Title: SND1, Staphylococcal nuclease domain-containing protein in Sus scrofa

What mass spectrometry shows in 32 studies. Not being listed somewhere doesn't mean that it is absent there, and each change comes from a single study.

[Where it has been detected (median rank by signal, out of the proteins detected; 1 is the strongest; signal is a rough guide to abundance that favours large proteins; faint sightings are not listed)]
pituitary gland: #120 of 6400 (1 study)
pancreas: #130 of 6500 (2 studies)
IPEC-J2 cells (Sus scrofa with Salmonella enterica): #100 of 2100 (1 study)
IPEC-J2 cells: #100 of 2000 (1 study)
endometrium: #250 of 5100 (1 study)
granulosa cells: #250 of 3700 (2 studies, 160 to 340)
glomerulus: #150 of 1400 (1 study)
airway leukocytes: #210 of 2400 (1 study)
liver: #260 of 3700 (2 studies, 230 to 290)
peripheral blood mononuclear cells: #230 of 2800 (1 study)
cerebral cortex: #310 of 4600 (1 study)
anterior pituitary cells: #410 of 6400 (1 study)
pancreatic ductal organoids: #500 of 8300 (1 study)
breast: #280 of 2200 (1 study)
lung lower lobe: #370 of 3200 (1 study)
small intestine submucosa: #260 of 1300 (1 study)
lung upper lobe: #390 of 2900 (1 study)
ileum: #420 of 3300 (1 study)
stomach pylorus: #460 of 3000 (1 study)
lung: #550 of 4200 (2 studies, 430 to 680)
jejunum: #560 of 3500 (1 study)
jejunum (Sus scrofa domesticus with Porcine epidemic diarrhea virus): #340 of 1300 (1 study)
kidney: #560 of 3300 (1 study)
jejunum: #390 of 1300 (1 study)
caudate nucleus: #790 of 5100 (1 study)
vocal fold: #470 of 1600 (1 study)
lung: #800 of 4600 (1 study)
stomach fundus: #630 of 2400 (1 study)
right atrium: #960 of 5200 (1 study)
distal colon: #760 of 3200 (1 study)
duodenum: #800 of 3500 (1 study)
left atrium: #1000 of 5200 (1 study)
left ventricle: #1000 of 5000 (1 study)
articular cartilage: #350 of 520 (1 study)
cecum: #910 of 3500 (1 study)
proximal colon: #920 of 3500 (1 study)
right ventricle: #1200 of 5000 (1 study)
artery: #810 of 2100 (1 study)
longissimus dorsi muscle: #1300 of 5100 (1 study)
heart: #1400 of 2400 (1 study)
skeletal muscle: #1700 of 3000 (1 study)
heart left ventricle: #2000 of 3500 (1 study)

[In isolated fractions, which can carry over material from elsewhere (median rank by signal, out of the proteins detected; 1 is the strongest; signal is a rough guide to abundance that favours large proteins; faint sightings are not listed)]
liver, microsomes: #200 of 1800 (1 study)
liver, microsomes: #260 of 1600 (1 study)
breast, decellularized extracellular matrix: #260 of 1300 (1 study)
artery, decellularized extracellular matrix: #600 of 2400 (1 study)
gastric parietal cells, tubulovesicles: #600 of 2400 (1 study)
gastric parietal cells, stimulation-associated vesicles: #700 of 2400 (1 study)

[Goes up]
Duchenne muscular dystrophy model (DMD exon 52 deletion) vs wild type, in skeletal muscle (tibialis cranialis) of 3.5-month-old pigs: 1.7x (n=3)